## NADP-dependent oxidoreductase domain-containing protein (VIT_18s0001g09570) in Vitis vinifera [E0CPN2]

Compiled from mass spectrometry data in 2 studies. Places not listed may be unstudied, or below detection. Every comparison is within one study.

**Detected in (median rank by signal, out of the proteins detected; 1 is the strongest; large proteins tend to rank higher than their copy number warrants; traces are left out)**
leaf | no. 1000 of 2900 (1 study)
leaf (Vitis vinifera with Grapevine red blotch virus) | no. 1200 of 3000 (1 study)
berry skin (Vitis vinifera with Vitis berlandieri with Vitis riparia) | no. 700 of 1000 (1 study)
young leaf (Vitis vinifera with Grapevine red blotch virus) | no. 1200 of 2400 (1 study)
young leaf | no. 1200 of 2400 (1 study)
leaf petiole (Vitis vinifera with Grapevine red blotch virus) | no. 2800 of 4000 (1 study)